**A0A480VHK4 – Tubulin beta chain in Sus scrofa**

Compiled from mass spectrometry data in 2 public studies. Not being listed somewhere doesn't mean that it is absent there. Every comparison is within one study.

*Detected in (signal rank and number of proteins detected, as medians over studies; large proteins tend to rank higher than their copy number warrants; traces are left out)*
artery  #200 of 2100 (1 study)
oocytes  #230 of 1700 (1 study)

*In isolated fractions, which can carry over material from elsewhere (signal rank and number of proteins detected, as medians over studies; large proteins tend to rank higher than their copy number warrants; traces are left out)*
artery, decellularized extracellular matrix  #330 of 2400 (1 study)